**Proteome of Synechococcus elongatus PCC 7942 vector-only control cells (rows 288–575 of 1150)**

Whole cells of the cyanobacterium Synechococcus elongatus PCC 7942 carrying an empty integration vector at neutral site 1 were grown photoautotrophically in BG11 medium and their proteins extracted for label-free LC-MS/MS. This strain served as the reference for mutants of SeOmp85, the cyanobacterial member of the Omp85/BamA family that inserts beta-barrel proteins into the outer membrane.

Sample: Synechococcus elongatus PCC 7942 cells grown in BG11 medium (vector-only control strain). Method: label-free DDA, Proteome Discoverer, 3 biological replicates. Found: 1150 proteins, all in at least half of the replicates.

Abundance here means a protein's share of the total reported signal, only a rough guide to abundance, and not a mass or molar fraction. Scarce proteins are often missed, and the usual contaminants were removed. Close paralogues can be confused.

Carbamoyl phosphate synthase large chain (carB) [Q31QC6]: 0.052%; Cob(I)yrinic acid a,c-diamide adenosyltransferase (Synpcc7942_0957) [Q31PN2]: 0.052%; Uncharacterized protein (Synpcc7942_2469) [Q31KC0]: 0.051%; FAD-binding PCMH-type domain-containing protein (Synpcc7942_0567) [Q31QS0]: 0.051%; Cysteine synthase (Synpcc7942_0171) [Q31RW6]: 0.051%; Proton-translocating NADH-quinone oxidoreductase, chain M (Synpcc7942_2092) [Q31LE7]: 0.05%; Photosystem II reaction center protein L (psbL) [Q8KPP1]: 0.049%; Signal peptide peptidase A. Serine peptidase. MEROPS family S49 (Synpcc7942_1916) [Q31LX3]: 0.049%; UPF0367 protein Synpcc7942_1638 (Synpcc7942_1638) [Q31MQ1]: 0.048%.
Glutamyl-tRNA(Gln) amidotransferase subunit A (gatA) [Q31LC2]: 0.048%; Pyruvate dehydrogenase E1 component subunit alpha (pdhA) [Q31LU5]: 0.048%; Low amplitude and bright protein LabA (labA) [Q31LZ8]: 0.047%; Biotin carboxylase (Synpcc7942_1451) [Q31N88]: 0.047%; Large ribosomal subunit protein bL33 (rpmG) [Q31P67]: 0.047%; Nucleotide-binding protein Synpcc7942_0865 (Synpcc7942_0865) [Q31PX4]: 0.047%; Sulfate adenylyltransferase (sat) [Q31RJ2]: 0.046%; DUF4349 domain-containing protein (Synpcc7942_2241) [Q31KZ8]: 0.046%; Phosphoenolpyruvate carboxylase (ppc) [Q31KY7]: 0.046%.
Beta-Ig-H3/fasciclin (Synpcc7942_2094) [Q8VPV6]: 0.046%; Uncharacterized HIT-like protein Synpcc7942_1390 (Synpcc7942_1390) [P32084]: 0.046%; Peptidyl-prolyl cis-trans isomerase (Synpcc7942_2354) [Q31KN5]: 0.046%; Uracil phosphoribosyltransferase (upp) [Q31MH4]: 0.045%; DRTGG domain-containing protein (Synpcc7942_0863) [Q31PX6]: 0.045%; Pentapeptide repeat (Synpcc7942_0415) [Q31R72]: 0.045%; Polyamine aminopropyltransferase (speE) [Q31QK9]: 0.045%; Anti-sigma factor antagonist (Synpcc7942_2121) [Q31LB8]: 0.045%; DNA-directed RNA polymerase subunit omega (rpoZ) [Q31MH9]: 0.045%.
Tic22-like (Synpcc7942_1862) [Q31M27]: 0.045%; glutamate synthase (ferredoxin) (Synpcc7942_0890) [Q31PU9]: 0.044%; Uncharacterized protein (Synpcc7942_1281) [Q31NQ8]: 0.044%; Translation initiation factor IF-2 (infB) [Q31LL9]: 0.043%; Flavoprotein (Synpcc7942_1809) [Q31M80]: 0.042%; Chaperone protein DnaJ (dnaJ) [Q31LG5]: 0.041%; Extracellular solute-binding protein, family 3 (Synpcc7942_0246) [Q31RP1]: 0.041%; Argininosuccinate lyase (argH) [Q8GIS1]: 0.041%; Chaperone protein ClpB 1 (clpB1) [P53533]: 0.041%.
Alpha-1,4 glucan phosphorylase (Synpcc7942_0244) [Q31RP3]: 0.041%; Bifunctional protein FolD (folD) [Q31Q60]: 0.041%; Cold shock protein (Synpcc7942_1911) [Q31LX8]: 0.04%; Aspartate-semialdehyde dehydrogenase (asd) [Q31M41]: 0.04%; Probable cell division inhibitor MinD (Synpcc7942_0220) [Q31RR7]: 0.04%; Carbonic anhydrase (ccaA) [P27134]: 0.039%; Carboxymethylenebutenolidase (Synpcc7942_0969) [Q31PM0]: 0.039%; Bifunctional protein PyrR (pyrR) [Q31NM0]: 0.039%; Universal stress protein (Synpcc7942_1302) [Q31NN7]: 0.039%.
histidine kinase (Synpcc7942_1014) [Q31PH5]: 0.039%; FHA domain containing protein (Synpcc7942_2050) [Q31LI9]: 0.039%; Serine hydroxymethyltransferase (glyA) [Q31RK5]: 0.039%; Acetolactate synthase small subunit (Synpcc7942_2434) [Q31KF5]: 0.039%; GTPase Era (era) [Q31RX7]: 0.038%; Signal recognition particle protein (ffh) [Q55311]: 0.038%; Argininosuccinate synthase (argG) [Q31SC8]: 0.038%; Large ribosomal subunit protein uL29 (rpmC) [Q31L15]: 0.037%; Ribonuclease, Rne/Rng family (Synpcc7942_0878) [Q31PW1]: 0.037%.
Alanine--tRNA ligase (alaS) [Q31PW3]: 0.037%; Ribosome-binding ATPase YchF (ychF) [Q31QT3]: 0.037%; UDP-N-acetylglucosamine 2-epimerase (non-hydrolyzing) (Synpcc7942_0552) [Q31QT5]: 0.036%; DNA recombination-mediator protein A (Synpcc7942_0864) [Q31PX5]: 0.036%; Cytochrome b6 (petB) [Q54711]: 0.036%; Metallo-beta-lactamase domain-containing protein (Synpcc7942_0805) [Q31Q32]: 0.036%; DNA gyrase subunit B (SEB0035) [Q8GIT7]: 0.036%; Phenylalanine--tRNA ligase beta subunit (pheT) [P74764]: 0.036%; Twitching motility protein (Synpcc7942_2349) [Q31KP0]: 0.035%.
4a-hydroxytetrahydrobiopterin dehydratase (Synpcc7942_1636) [Q31MQ3]: 0.035%; Heme oxygenase (Synpcc7942_1858) [Q9Z3G6]: 0.035%; Triosephosphate isomerase (tpiA) [Q31NS8]: 0.035%; Nucleotide binding protein, PINc (SEA0005) [Q935Z1]: 0.035%; Phosphoribosylformylglycinamidine cyclo-ligase (purM) [Q31PY7]: 0.035%; Chromosome partition protein Smc (Synpcc7942_1139) [Q31P50]: 0.035%; Phosphoenolpyruvate synthase (Synpcc7942_0781) [Q31Q56]: 0.035%; Iron-sulfur cluster carrier protein (Synpcc7942_1105) [Q31P84]: 0.035%; Acetyl-coenzyme A carboxylase carboxyl transferase subunit beta (accD) [Q54776]: 0.034%.
Cytochrome b6-f complex subunit 4 (petD) [Q54710]: 0.034%; Chaperone protein dnaK1 (dnaK1) [P50020]: 0.034%; Chaperone protein ClpB 2 (clpB2) [O34209]: 0.034%; Ribosome-recycling factor (frr) [Q31QY0]: 0.034%; ATP phosphoribosyltransferase (hisG) [Q31Q54]: 0.034%; TPR repeat (Synpcc7942_0531) [Q31QV6]: 0.034%; Ornithine carbamoyltransferase (argF) [Q935Y4]: 0.034%; Transcriptional regulator, XRE family (Synpcc7942_0940) [Q31PP9]: 0.033%; Glutamate--tRNA ligase (gltX) [Q8L1E5]: 0.033%.
protein-serine/threonine phosphatase (Synpcc7942_1515) [Q31N24]: 0.033%; N-acetylmuramoyl-L-alanine amidase (Synpcc7942_2360) [Q31KM9]: 0.033%; Cell division protein FtsZ (ftsZ) [O85785]: 0.033%; Cyanate hydratase (cynS) [Q59948]: 0.032%; Probable 2-phosphosulfolactate phosphatase (comB) [Q31K00]: 0.032%; ATP synthase subunit b' (atpF2) [Q31RF4]: 0.032%; Mg-protoporphyrin IX chelatase (Synpcc7942_0583) [Q31QQ4]: 0.032%; Putative Mg-protoporphyrin IX methyl transferase (sek0031) [Q8GMR1]: 0.032%; Enolase (eno) [Q31QJ8]: 0.032%.
Aspartate--tRNA(Asp/Asn) ligase (aspS) [Q31NM6]: 0.032%; Ferrochelatase (hemH) [Q31S00]: 0.031%; NADPH-dependent FMN reductase-like domain-containing protein (Synpcc7942_1375) [Q31NG4]: 0.031%; Nuclear transport factor 2 family protein (Synpcc7942_2311) [Q31KS8]: 0.031%; Lysine--tRNA ligase (lysS) [Q31KH4]: 0.031%; 3-isopropylmalate dehydratase large subunit (leuC) [Q31LZ1]: 0.031%; Methionine synthase (Synpcc7942_1372) [Q31NG7]: 0.031%; Hydrophobe/amphiphile efflux-1 HAE1 (Synpcc7942_2369) [Q31KM0]: 0.031%; Adenosylhomocysteinase (ahcY) [Q31QL9]: 0.031%.
UDP-N-acetylmuramoyl-L-alanyl-D-glutamate--2,6-diaminopimelate ligase (murE) [Q31N55]: 0.031%; Cytochrome b6-f complex subunit PetP (Synpcc7942_2086) [Q31LF3]: 0.03%; Acetylornithine aminotransferase (argD) [Q31PP6]: 0.03%; DUF3318 domain-containing protein (Synpcc7942_0710) [Q31QC7]: 0.03%; DUF3352 domain-containing protein (Synpcc7942_0614) [Q31QM3]: 0.03%; BON domain-containing protein (Synpcc7942_2516) [Q31K73]: 0.03%; ATPase (Synpcc7942_0255) [Q31RN2]: 0.03%; Nucleoside-diphosphate-sugar epimerases-like (Synpcc7942_0501) [Q31QY6]: 0.03%; Alanine dehydrogenase (Synpcc7942_1760) [Q31MC9]: 0.03%.
thioredoxin-dependent peroxiredoxin (Synpcc7942_1806) [Q31M83]: 0.03%; Diaminopimelate epimerase (dapF) [Q31LW2]: 0.03%; DNA-binding ferritin-like protein (Oxidative damage protectant)-like (Synpcc7942_0109) [Q31S28]: 0.03%; Acetyl-coenzyme A synthetase (acsA) [Q31NI7]: 0.03%; DNA gyrase subunit A (gyrA) [Q31RN3]: 0.029%; proton-translocating NAD(P)(+) transhydrogenase (Synpcc7942_1612) [Q31MS7]: 0.029%; Single-stranded DNA-binding protein (Synpcc7942_0079) [Q31S58]: 0.029%; ATPase (Synpcc7942_0622) [Q31QL5]: 0.029%; Septum site-determining protein MinD (Synpcc7942_0896) [Q31PU3]: 0.029%.
Alanine-glyoxylate aminotransferase (Synpcc7942_2160) [Q31L79]: 0.029%; Putative glucose-6-phosphate 1-epimerase (Synpcc7942_0846) [Q31PZ2]: 0.029%; Glycine cleavage system H protein (gcvH) [Q31LJ3]: 0.029%; TPR repeat (Synpcc7942_0561) [Q31QS6]: 0.029%; 3'-5' exonuclease (Synpcc7942_0678) [Q31QF9]: 0.029%; RfaE bifunctional protein, domain I (Synpcc7942_2339) [Q31KQ0]: 0.029%; Carboxysome shell protein CcmP (ccmP) [Q31QW7]: 0.029%; Arsenite-activated ATPase (ArsA) (Synpcc7942_1259) [Q31NT0]: 0.028%; Probable short-chain dehydrogenase (Synpcc7942_1596) [Q54767]: 0.028%.
2-isopropylmalate synthase (leuA) [Q31NC9]: 0.028%; Uroporphyrinogen decarboxylase (hemE) [P16891]: 0.028%; UspA domain-containing protein (Synpcc7942_1115) [Q31P74]: 0.027%; Bicarbonate transport ATP-binding protein CmpD (cmpD) [Q55108]: 0.027%; 3-octaprenyl-4hydroxybenzoate decarboxylase (Synpcc7942_2588) [Q31K01]: 0.027%; 4-alpha-glucanotransferase (Synpcc7942_1019) [Q31PH0]: 0.027%; DUF1400 domain-containing protein (Synpcc7942_0834) [Q31Q04]: 0.027%; Gamma-glutamyl phosphate reductase (proA) [Q31KX4]: 0.026%; Arginine--tRNA ligase (argS) [Q8KPU9]: 0.026%.
Uncharacterized protein (Synpcc7942_1626) [Q31MR3]: 0.026%; Elongation factor EF-G (Synpcc7942_2082) [Q31LF7]: 0.026%; Phosphoribosylformylglycinamidine synthase subunit PurL (purL) [Q55041]: 0.026%; Inner membrane protein-like (Synpcc7942_1617) [Q31MS2]: 0.026%; Glycogen synthase (glgA) [Q935Y7]: 0.026%; Nucleoid-associated protein Synpcc7942_0464 (Synpcc7942_0464) [Q8GMT0]: 0.026%; S-adenosylmethionine synthase (metK) [Q31KC6]: 0.026%; Uncharacterized protein (sek0026) [Q8GAA4]: 0.026%; YHS domain protein (Synpcc7942_1871) [Q31M18]: 0.026%.
Thioredoxin domain 2 (Synpcc7942_2089) [Q31LF0]: 0.026%; DUF2808 domain-containing protein (Synpcc7942_0595) [Q31QP2]: 0.026%; Na+/H+ antiporter (Synpcc7942_2359) [Q31KN0]: 0.026%; Ycf51-like protein (Synpcc7942_1786) [Q31MA3]: 0.026%; 3-oxoacyl-(Acyl-carrier protein) reductase (dhg2) [Q8KPV3]: 0.026%; NAD(P)H-quinone oxidoreductase subunit M (ndhM) [Q31LQ7]: 0.026%; DUF1817 domain-containing protein (Synpcc7942_1106) [Q31P83]: 0.025%; DUF389 domain-containing protein (Synpcc7942_1275) [Q31NR4]: 0.025%; 2-dehydro-3-deoxyphosphooctonate aldolase (kdsA) [Q31KV0]: 0.025%.
Glycerophosphoryl diester phosphodiesterase membrane domain-containing protein (Synpcc7942_0383) [Q31RA4]: 0.025%; Formate-dependent phosphoribosylglycinamide formyltransferase (purT) [Q31QP9]: 0.024%; ATP synthase subunit delta (atpH) [Q31RF2]: 0.024%; ATP phosphoribosyltransferase regulatory subunit (hisZ) [Q55267]: 0.024%; 3-isopropylmalate dehydratase (Synpcc7942_2548) [Q31K41]: 0.024%; DUF2971 domain-containing protein (Synpcc7942_0761) [Q31Q76]: 0.024%; Leucine--tRNA ligase (leuS) [Q31LW9]: 0.024%; Proton-translocating NADH-quinone oxidoreductase, chain L (Synpcc7942_1977) [Q31LR2]: 0.024%; Serine--glyoxylate transaminase (Synpcc7942_0191) [Q31RU6]: 0.024%.
UDP-N-acetylmuramoyl-tripeptide--D-alanyl-D-alanine ligase (murF) [Q31M48]: 0.023%; O-acetylhomoserine/O-acetylserine sulfhydrylase (Synpcc7942_0370) [Q31RB7]: 0.023%; Uncharacterized protein (Synpcc7942_0130) [Q31S07]: 0.023%; Membrane protease subunit (Synpcc7942_2141) [Q31L98]: 0.023%; DUF3386 domain-containing protein (Synpcc7942_2583) [Q31K06]: 0.023%; ORF 3 (Synpcc7942_1429) [Q57311]: 0.023%; Delta-aminolevulinic acid dehydratase (hemB) [P43087]: 0.023%; PBS lyase HEAT-like repeat (nblB) [Q9Z3G5]: 0.023%; Integral membrane protein, interacts with FtsH (Synpcc7942_1820) [Q31M69]: 0.023%.
ANL58 (Synpcc7942_B2655) [Q8KUT3]: 0.022%; Uncharacterized protein (Synpcc7942_1781) [Q31MA8]: 0.022%; Protein RecA (recA) [Q31RD9]: 0.022%; Extracellular solute-binding protein, family 3 (Synpcc7942_0076) [Q31S61]: 0.022%; Coenzyme Q (Ubiquinone) biosynthesis protein Coq4 (Synpcc7942_0768) [Q31Q69]: 0.022%; Branched-chain-amino-acid aminotransferase (ilvE) [Q31PG0]: 0.022%; Threonine--tRNA ligase (thrS) [Q31JY3]: 0.022%; Type II secretion system protein (SEA0044) [Q8GIS8]: 0.022%; Chromophore lyase CpcS/CpeS (cpcS) [Q31RX6]: 0.022%.
Phosphate import ATP-binding protein PstB (pstB) [Q31KE8]: 0.022%; Amidophosphoribosyltransferase (purF) [Q55038]: 0.021%; Nif11 domain-containing protein (Synpcc7942_2366) [Q31KM3]: 0.021%; Uncharacterized protein (Synpcc7942_0964) [Q31PM5]: 0.021%; Rho termination factor N-terminal domain-containing protein (Synpcc7942_0971) [Q31PL8]: 0.021%; Methionine--tRNA ligase (metG) [Q31P47]: 0.021%; Heat shock protein Hsp20 (Synpcc7942_2401) [Q31KI8]: 0.021%; Iron-regulated ABC transporter membrane component SufB (Synpcc7942_1735) [Q31MF4]: 0.021%; Ferredoxin--nitrite reductase (nirA) [P39661]: 0.021%.
DUF3252 domain-containing protein (Synpcc7942_2257) [Q31KY2]: 0.021%; Glycine--tRNA ligase alpha subunit (glyQ) [Q31KD2]: 0.021%; Ribosome hibernation promoting factor (hpf) [Q31KN7]: 0.021%; DUF561 domain-containing protein (Synpcc7942_1137) [Q31P52]: 0.021%; ADP-ribosylglycohydrolase-like (Synpcc7942_1562) [Q31MX7]: 0.02%; Asparagine--tRNA ligase (asnS) [Q31Q07]: 0.02%; DUF3086 domain-containing protein (Synpcc7942_0380) [Q31RA7]: 0.02%; TrkA family potassium uptake protein (Synpcc7942_1081) [Q31PA8]: 0.02%; DUF3727 domain-containing protein (Synpcc7942_2397) [Q31KJ2]: 0.019%.
Lipoprotein (Synpcc7942_0820) [Q31Q17]: 0.019%; Uncharacterized protein (Synpcc7942_1889) [Q31M00]: 0.019%; ABC-transporter membrane fusion protein (Synpcc7942_1224) [Q31NW5]: 0.019%; RNA methyltransferase TrmH, group 3 (Synpcc7942_2119) [Q31LC0]: 0.019%; Transcriptional repressor NrdR (nrdR) [Q31QE2]: 0.019%; Fimbrial assembly protein PilC-like (Synpcc7942_2069) [Q31LH0]: 0.019%; Phenylalanine--tRNA ligase alpha subunit (pheS) [Q31LH5]: 0.019%; Beta-Ig-H3/fasciclin (Synpcc7942_1606) [Q31MT3]: 0.019%; Thioredoxin domain-containing protein (Synpcc7942_1730) [Q31MF9]: 0.019%.
3-hydroxyacyl-[acyl-carrier-protein] dehydratase FabZ (fabZ) [Q31PQ9]: 0.018%; Probable amidase (Synpcc7942_1548) [Q31MZ1]: 0.018%; Circadian clock oscillator protein KaiB (kaiB) [Q79PF5]: 0.018%; TPR repeat (Synpcc7942_1274) [Q31NR5]: 0.018%; Long-chain-fatty-acid CoA ligase (Synpcc7942_0918) [Q31PS1]: 0.018%; CheA signal transduction histidine kinases, no good domain identification (Synpcc7942_2438) [Q31KF1]: 0.018%; ATPase (Synpcc7942_0181) [Q31RV6]: 0.018%; FecR protein domain-containing protein (Synpcc7942_2196) [Q31L43]: 0.018%; Probable peptidase (Synpcc7942_1925) [Q31LW4]: 0.018%.
Antitoxin SocA-like Panacea domain-containing protein (Synpcc7942_0762) [Q31Q75]: 0.018%; 1-deoxy-D-xylulose-5-phosphate synthase (dxs) [Q8GAA0]: 0.018%; HAD-superfamily subfamily IA (Synpcc7942_2346) [Q31KP3]: 0.018%; Guanylate kinase (gmk) [Q8KPQ7]: 0.018%; Gluconokinase (Synpcc7942_0148) [Q31RY9]: 0.017%; Ribosome-binding factor A (rbfA) [Q31RD2]: 0.017%; Signal recognition particle receptor FtsY (ftsY) [Q31KB7]: 0.017%; ABC-type nitrate/sulfonate/bicarbonate transport systems periplasmic components-like (Synpcc7942_2107) [Q31LD2]: 0.017%; Global nitrogen regulator (ntcA) [P29283]: 0.017%.
Ferric uptake regulation protein (fur) [Q55244]: 0.017%; Uncharacterized protein (Synpcc7942_1364) [Q31NH5]: 0.017%; nicotinate-nucleotide diphosphorylase (carboxylating) (Synpcc7942_0951) [Q31PN8]: 0.017%; Ammonium transporter (Synpcc7942_0442) [Q31R45]: 0.017%; Type IV pilus assembly protein PilO (Synpcc7942_2451) [Q31KD8]: 0.017%; CheA signal transduction histidine kinases, no good domain identification (Synpcc7942_1125) [Q31P64]: 0.017%; Uncharacterized protein (Synpcc7942_1711) [Q31MH8]: 0.017%; Uncharacterized protein (Synpcc7942_1556) [Q31MY3]: 0.016%; Probable phosphoketolase (Synpcc7942_2080) [Q31LF9]: 0.016%.
Probable oxidoreductase (Synpcc7942_1665) [Q31MM4]: 0.016%; Asparaginase (Synpcc7942_0166) [Q31RX1]: 0.016%; Adenylate kinase (adk) [Q31L26]: 0.016%; Photosystem II reaction center Psb28 protein (psb28) [Q31ML0]: 0.016%; L-threonylcarbamoyladenylate synthase (Synpcc7942_1864) [Q31M25]: 0.016%; Chromophore lyase CpcT/CpeT (cpcT) [Q31Q65]: 0.016%; Uncharacterized protein (Synpcc7942_1875) [Q31M14]: 0.016%; NIL domain-containing protein (Synpcc7942_0917) [Q31PS2]: 0.016%; PRC-barrel domain-containing protein (Synpcc7942_2044) [Q31LJ5]: 0.016%.
Pirin-like (Synpcc7942_1696) [Q31MJ3]: 0.015%; Aminopeptidase P. Metallo peptidase. MEROPS family M24B (Synpcc7942_0075) [Q31S62]: 0.015%; Lipid-A-disaccharide synthase (Synpcc7942_0932) [Q31PQ7]: 0.015%; Bile acid beta-glucosidase (Synpcc7942_0854) [Q31PY5]: 0.015%; DUF3370 domain-containing protein (Synpcc7942_1604) [Q31MT5]: 0.015%; Sulfite reductase [ferredoxin] (sir) [P30008]: 0.015%; Serine--tRNA ligase (serS) [Q8GMR7]: 0.015%; N-acetyl-gamma-glutamyl-phosphate reductase (argC) [Q31NA6]: 0.015%; Transcriptional regulator, XRE family (Synpcc7942_1919) [Q31LX0]: 0.015%.
DUF3370 domain-containing protein (Synpcc7942_1482) [Q31N57]: 0.015%; CobW C-terminal domain-containing protein (Synpcc7942_0956) [Q31PN3]: 0.015%; Ribose-phosphate pyrophosphokinase (prs) [Q59988]: 0.015%; Peptidase C14 caspase domain-containing protein (Synpcc7942_0296) [Q31RJ1]: 0.015%; D-alanine--D-alanine ligase (ddl) [Q31KL4]: 0.015%; Sulfate-binding protein (sbpA) [P27366]: 0.015%; Cell wall hydrolase/autolysin (Synpcc7942_2134) [Q31LA5]: 0.014%; Cytochrome c domain-containing protein (Synpcc7942_2387) [Q31KK2]: 0.014%; Catalase-peroxidase (katG) [Q31MN3]: 0.014%.
Iron-regulated ABC transporter ATPase subunit SufC (Synpcc7942_1736) [Q31MF3]: 0.014%; Transcriptional regulator, XRE family (Synpcc7942_1056) [Q31PD3]: 0.014%; Phosphoribosylamine--glycine ligase (purD) [Q31PR4]: 0.014%; Photosystem I P700 chlorophyll a apoprotein A2 (psaB) [Q31LJ1]: 0.014%; Uridylate kinase (pyrH) [Q31QY1]: 0.014%; Phosphoglucomutase (Synpcc7942_1268) [Q31NS1]: 0.014%; 3-oxoacyl-[acyl-carrier-protein] synthase 2 (Synpcc7942_0537) [Q31QV0]: 0.014%; TPM domain-containing protein (Synpcc7942_1090) [Q31P99]: 0.014%; Proline--tRNA ligase (proS) [Q31LT0]: 0.014%.
D-alanyl-D-alanine carboxypeptidase/D-alanyl-D-alanine-endopeptidase (Synpcc7942_1934) [Q31LV5]: 0.014%; Photosystem I P700 chlorophyll a apoprotein A1 (psaA) [Q31LJ0]: 0.014%; NADPH-dependent FMN reductase-like domain-containing protein (Synpcc7942_0543) [Q31QU4]: 0.014%; Cobalamin synthesis protein cobW-like (Synpcc7942_0827) [Q31Q10]: 0.013%; Thiamine-phosphate synthase (thiE) [Q31PD2]: 0.013%; FAD dependent oxidoreductase (Synpcc7942_0044) [Q31S93]: 0.013%; Aluminum resistance protein-like (Synpcc7942_2562) [Q54763]: 0.013%; Probable anion transporting ATPase (Synpcc7942_2085) [Q31LF4]: 0.013%; Probable zeta-carotene desaturase (zds) [Q31N27]: 0.013%.
NADP-dependent oxidoreductase domain-containing protein (Synpcc7942_0026) [Q31SB1]: 0.013%; ATP synthase epsilon chain (atpC) [P0A2Z8]: 0.013%; Thymidylate synthase complementing protein ThyX (Synpcc7942_1044) [Q31PE5]: 0.013%; DUF4278 domain-containing protein (Synpcc7942_2529) [Q31K60]: 0.013%; Uncharacterized protein (Synpcc7942_2507) [Q31K82]: 0.013%; Uncharacterized protein (Synpcc7942_2039) [Q31LK0]: 0.013%; Shikimate dehydrogenase (NADP(+)) (aroE) [Q31KC2]: 0.013%; Nitrogen assimilation regulatory protein (Synpcc7942_1527) [Q31N12]: 0.013%; ADP-ribose pyrophosphatase (Synpcc7942_2271) [Q31KW8]: 0.013%.